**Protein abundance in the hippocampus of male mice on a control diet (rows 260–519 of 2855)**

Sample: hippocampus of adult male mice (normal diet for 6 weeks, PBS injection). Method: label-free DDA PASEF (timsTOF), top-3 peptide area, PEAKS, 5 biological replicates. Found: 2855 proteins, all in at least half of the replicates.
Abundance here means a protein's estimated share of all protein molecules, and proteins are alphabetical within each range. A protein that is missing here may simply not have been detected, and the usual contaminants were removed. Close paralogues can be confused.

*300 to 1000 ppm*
Aak1 (AP2-associated protein kinase 1); Acly (ATP-citrate synthase); Actn1 (Alpha-actinin-1); Actn4 (Alpha-actinin-4); Actr3b (Actin-related protein 3B); Add2 (Beta-adducin); Add3 (Gamma-adducin); Afdn (Afadin); Ahcyl1 (S-adenosylhomocysteine hydrolase-like protein 1); Akap5 (A-kinase anchor protein 5); Akr1a1 (Aldo-keto reductase family 1 member A1); Aldh2 (Aldehyde dehydrogenase, mitochondrial); Aldh6a1 (Methylmalonate-semialdehyde/malonate-semialdehyde dehydrogenase [acylating], mitochondrial); Aldh7a1 (Alpha-aminoadipic semialdehyde dehydrogenase); Ank3 (Ankyrin-3); Anks1b (Ankyrin repeat and sterile alpha motif domain-containing protein 1B); Anxa6 (Annexin A6); Ap2a1 (AP-2 complex subunit alpha-1); Ap2s1 (AP-2 complex subunit sigma); App (Amyloid-beta precursor protein).
Arpc3 (Actin-related protein 2/3 complex subunit 3); Ass1 (Argininosuccinate synthase); Atp5me (ATP synthase F(0) complex subunit e, mitochondrial); Atp5mf (ATP synthase F(0) complex subunit f, mitochondrial); Atp5mk (ATP synthase F(0) complex subunit k, mitochondrial); Atp6v1c1 (V-type proton ATPase subunit C 1); Atp6v1g2 (V-type proton ATPase subunit G 2); Baiap2 (BAR/IMD domain-containing adapter protein 2); Bdh1 (D-beta-hydroxybutyrate dehydrogenase, mitochondrial); Bin1 (Myc box-dependent-interacting protein 1); Braf (Serine/threonine-protein kinase B-raf); Bsn (Protein bassoon); C1qbp (Complement component 1 Q subcomponent-binding protein, mitochondrial); Cacng8 (Voltage-dependent calcium channel gamma-8 subunit); Cadm3 (Cell adhesion molecule 3); Cadps (Calcium-dependent secretion activator 1); Calr (Calreticulin); Camk2g (Calcium/calmodulin-dependent protein kinase type II subunit gamma); Cand1 (Cullin-associated NEDD8-dissociated protein 1); Canx (Calnexin).
Cap2 (Adenylyl cyclase-associated protein 2); Capn2 (Calpain-2 catalytic subunit); Capzb (F-actin-capping protein subunit beta); Cars1 (Cysteine--tRNA ligase, cytoplasmic); Cct2 (T-complex protein 1 subunit beta); Cct3 (T-complex protein 1 subunit gamma); Cct4 (T-complex protein 1 subunit delta); Cct5 (T-complex protein 1 subunit epsilon); Cct6a (T-complex protein 1 subunit zeta); Cct7 (T-complex protein 1 subunit eta); Cct8 (T-complex protein 1 subunit theta); Cdc42 (Cell division control protein 42 homolog); Cend1 (Cell cycle exit and neuronal differentiation protein 1); Clasp1 (CLIP-associating protein 1); Cltb (Clathrin light chain B); Cmpk1 (UMP-CMP kinase); Cnrip1 (CB1 cannabinoid receptor-interacting protein 1); Cntnap1 (Contactin-associated protein 1); Coro1a (Coronin-1A); Coro1c (Coronin-1C).
Cox6b1 (Cytochrome c oxidase subunit 6B1); Cox6c (Cytochrome c oxidase subunit 6C); Cox7a2 (Cytochrome c oxidase subunit 7A2, mitochondrial); Cplx2 (Complexin-2); Csnk2a1 (Casein kinase II subunit alpha); Cyb5b (Cytochrome b5 type B); Cyfip2 (Cytoplasmic FMR1-interacting protein 2); Cyrib (CYFIP-related Rac1 interactor B); Ddx3x (ATP-dependent RNA helicase DDX3X); Dek (Protein DEK); Dlg2 (Disks large homolog 2); Dlg3 (Disks large homolog 3); Dlg4 (Disks large homolog 4); Dmtn (Dematin); Dmxl2 (DmX-like protein 2); Dpp6 (A-type potassium channel modulatory protein DPP6); Dstn (Destrin); Dync1h1 (Cytoplasmic dynein 1 heavy chain 1); Dynll1 (Dynein light chain 1, cytoplasmic); Eef1a2 (Elongation factor 1-alpha 2).
Eef1g (Elongation factor 1-gamma); Eif3a (Eukaryotic translation initiation factor 3 subunit A); Eif3c (Eukaryotic translation initiation factor 3 subunit C); Epb41l1 (Band 4.1-like protein 1); Epb41l3 (Band 4.1-like protein 3); Fscn1 (Fascin); Gda (Guanine deaminase); Gdap1 (Ganglioside-induced differentiation-associated protein 1); Git1 (ARF GTPase-activating protein GIT1); Gja1 (Gap junction alpha-1 protein); Gnai1 (Guanine nucleotide-binding protein G(i) subunit alpha-1); Gnai2 (Guanine nucleotide-binding protein G(i) subunit alpha-2); Gnaq (Guanine nucleotide-binding protein G(q) subunit alpha); Gng2 (Guanine nucleotide-binding protein G(I)/G(S)/G(O) subunit gamma-2); Gria1 (Glutamate receptor 1); Gria2 (Glutamate receptor 2); Gstm5 (Glutathione S-transferase Mu 5); H1-0 (Histone H1.0); H2aj (Histone H2A.J); Hacd3 (Very-long-chain (3R)-3-hydroxyacyl-CoA dehydratase 3).
Hadha (Trifunctional enzyme subunit alpha, mitochondrial); Hapln1 (Hyaluronan and proteoglycan link protein 1); Hepacam (Hepatic and glial cell adhesion molecule); Hnrnpd (Heterogeneous nuclear ribonucleoprotein D0); Hnrnpu (Heterogeneous nuclear ribonucleoprotein U); Hsd17b12 (Very-long-chain 3-oxoacyl-CoA reductase); Hsp90b1 (Endoplasmin); Hspa2 (Heat shock-related 70 kDa protein 2); Hspa4 (Heat shock 70 kDa protein 4); Hspa4l (Heat shock 70 kDa protein 4L); Hspa9 (Stress-70 protein, mitochondrial); Iars2 (Isoleucine--tRNA ligase, mitochondrial); Igsf8 (Immunoglobulin superfamily member 8); Itpka (Inositol-trisphosphate 3-kinase A); Kcnab2 (Voltage-gated potassium channel subunit beta-2); Kiaa0513 (Uncharacterized protein KIAA0513); Lmna (Prelamin-A/C); Lmnb1 (Lamin-B1); Ly6h (Lymphocyte antigen 6H); Macroh2a1 (Core histone macro-H2A.1).
Madd (MAP kinase-activating death domain protein); Mag (Myelin-associated glycoprotein); Map2k1 (Dual specificity mitogen-activated protein kinase kinase 1); Map4 (Microtubule-associated protein 4); Matr3 (Matrin-3); Mff (Mitochondrial fission factor); Mif (Macrophage migration inhibitory factor); Mobp (Myelin-associated oligodendrocyte basic protein); Mpc2 (Mitochondrial pyruvate carrier 2); Mtatp8 (ATP synthase F(0) complex subunit 8); Mtch2 (Mitochondrial carrier homolog 2); Myo5a (Unconventional myosin-Va); Naca (Nascent polypeptide-associated complex subunit alpha, muscle-specific form); Napa (Alpha-soluble NSF attachment protein); Napg (Gamma-soluble NSF attachment protein); Nbea (Neurobeachin); Nckap1 (Nck-associated protein 1); Ndufa10 (NADH dehydrogenase [ubiquinone] 1 alpha subcomplex subunit 10, mitochondrial); Ndufa11 (NADH dehydrogenase [ubiquinone] 1 alpha subcomplex subunit 11); Ndufa6 (NADH dehydrogenase [ubiquinone] 1 alpha subcomplex subunit 6).
Ndufa8 (NADH dehydrogenase [ubiquinone] 1 alpha subcomplex subunit 8); Ndufa9 (NADH dehydrogenase [ubiquinone] 1 alpha subcomplex subunit 9, mitochondrial); Ndufb10 (NADH dehydrogenase [ubiquinone] 1 beta subcomplex subunit 10); Ndufb4 (NADH dehydrogenase [ubiquinone] 1 beta subcomplex subunit 4); Ndufb6 (NADH dehydrogenase [ubiquinone] 1 beta subcomplex subunit 6); Ndufb8 (NADH dehydrogenase [ubiquinone] 1 beta subcomplex subunit 8, mitochondrial); Ndufb9 (NADH dehydrogenase [ubiquinone] 1 beta subcomplex subunit 9); Ndufc2 (NADH dehydrogenase [ubiquinone] 1 subunit C2); Ndufs2 (NADH dehydrogenase [ubiquinone] iron-sulfur protein 2, mitochondrial); Ndufs3 (NADH dehydrogenase [ubiquinone] iron-sulfur protein 3, mitochondrial); Ndufs8 (NADH dehydrogenase [ubiquinone] iron-sulfur protein 8, mitochondrial); Nefh (Neurofilament heavy polypeptide); Nf1 (Neurofibromin); Nipsnap1 (Protein NipSnap homolog 1); Nipsnap2 (Protein NipSnap homolog 2); Npepps (Puromycin-sensitive aminopeptidase); Nrcam (Neuronal cell adhesion molecule); Nrp1 (Neuropilin-1); Nt5dc3 (5'-nucleotidase domain-containing protein 3); Ntm (Neurotrimin).
Pafah1b1 (Platelet-activating factor acetylhydrolase IB subunit beta); Palm (Paralemmin-1); Pdhx (Pyruvate dehydrogenase protein X component, mitochondrial); Pdia3 (Protein disulfide-isomerase A3); Pdxk (Pyridoxal kinase); Pdxp (Chronophin); Pfkl (ATP-dependent 6-phosphofructokinase, liver type); Pfn1 (Profilin-1); Pgm1 (Phosphoglucomutase-1); Pgrmc1 (Membrane-associated progesterone receptor component 1); Phactr1 (Phosphatase and actin regulator 1); Phf24 (PHD finger protein 24); Phyhipl (Phytanoyl-CoA hydroxylase-interacting protein-like); Pip5k1c (Phosphatidylinositol 4-phosphate 5-kinase type-1 gamma); Plcb1 (1-phosphatidylinositol 4,5-bisphosphate phosphodiesterase beta-1); Ppm1e (Protein phosphatase 1E); Ppp1r7 (Protein phosphatase 1 regulatory subunit 7); Ppp3cb (Serine/threonine-protein phosphatase 2B catalytic subunit beta isoform); Ppp5c (Serine/threonine-protein phosphatase 5); Prdx1 (Peroxiredoxin-1).
Prdx2 (Peroxiredoxin-2); Prkar2b (cAMP-dependent protein kinase type II-beta regulatory subunit); Prkcb (Protein kinase C beta type); Prkce (Protein kinase C epsilon type); Prnp (Major prion protein); Psd3 (PH and SEC7 domain-containing protein 3); Psmb3 (Proteasome subunit beta type-3); Ptges3 (Prostaglandin E synthase 3); Ptk2b (Protein-tyrosine kinase 2-beta); Ptprz1 (Receptor-type tyrosine-protein phosphatase zeta); Qdpr (Dihydropteridine reductase); Rab10 (Ras-related protein Rab-10); Rab11b (Ras-related protein Rab-11B); Rab1a (Ras-related protein Rab-1A); Rab35 (Ras-related protein Rab-35); Rab5c (Ras-related protein Rab-5C); Rab7a (Ras-related protein Rab-7a); Rac1 (Ras-related C3 botulinum toxin substrate 1); Rack1 (Small ribosomal subunit protein RACK1); Ran (GTP-binding nuclear protein Ran).
Rgs17 (Regulator of G-protein signaling 17); Rhoa (Transforming protein RhoA); Rhob (Rho-related GTP-binding protein RhoB); Rock2 (Rho-associated protein kinase 2); Rogdi (Protein rogdi homolog); Rph3a (Rabphilin-3A); Rpl12 (Large ribosomal subunit protein uL11); Rpl18 (Large ribosomal subunit protein eL18); Rpl23 (Large ribosomal subunit protein uL14); Rpl4 (Large ribosomal subunit protein uL4); Rplp0 (Large ribosomal subunit protein uL10); Rps18 (Small ribosomal subunit protein uS13); Rps3a (Small ribosomal subunit protein eS1); Rtn4 (Reticulon-4); Sars2 (Serine--tRNA ligase, mitochondrial); Scamp1 (Secretory carrier-associated membrane protein 1); Sdhb (Succinate dehydrogenase [ubiquinone] iron-sulfur subunit, mitochondrial); Sdr39u1 (Epimerase family protein SDR39U1); Septin11 (Septin-11); Septin3 (Neuronal-specific septin-3).
Septin6 (Septin-6); Septin8 (Septin-8); Sf3b3 (Splicing factor 3B subunit 3); Sfpq (Splicing factor, proline- and glutamine-rich); Sfxn5 (Sideroflexin-5); Sh3gl2 (Endophilin-A1); Slc12a5 (Solute carrier family 12 member 5); Slc2a3 (Solute carrier family 2, facilitated glucose transporter member 3); Slc3a2 (Amino acid transporter heavy chain SLC3A2); Slc4a4 (Electrogenic sodium bicarbonate cotransporter 1); Slc8a2 (Sodium/calcium exchanger 2); Sod2 (Superoxide dismutase [Mn], mitochondrial); Sptb (Spectrin beta chain, erythrocytic); Srcin1 (SRC kinase signaling inhibitor 1); St13 (Hsc70-interacting protein); Stat3 (Signal transducer and activator of transcription 3); Stip1 (Stress-induced-phosphoprotein 1); Stx1a (Syntaxin-1A); Syngr1 (Synaptogyrin-1); Syngr3 (Synaptogyrin-3).
Synpr (Synaptoporin); Tagln3 (Transgelin-3); Tcp1 (T-complex protein 1 subunit alpha); Tmem35a (Novel acetylcholine receptor chaperone); Tpm3 (Tropomyosin alpha-3 chain); Tppp (Tubulin polymerization-promoting protein); Tspan2 (Tetraspanin-2); Ttyh1 (Protein tweety homolog 1); Tubb1 (Tubulin beta-1 chain); Tubb2b (Tubulin beta-2B chain); Tufm (Elongation factor Tu, mitochondrial); Twf1 (Twinfilin-1); Unc13a (Protein unc-13 homolog A); Uqcr10 (Cytochrome b-c1 complex subunit 9); Uqcrq (Cytochrome b-c1 complex subunit 8); Usp5 (Ubiquitin carboxyl-terminal hydrolase 5); Vps33a (Vacuolar protein sorting-associated protein 33A); Vps35 (Vacuolar protein sorting-associated protein 35); Wasf1 (Actin-binding protein WASF1); Wnk2 (Serine/threonine-protein kinase WNK2).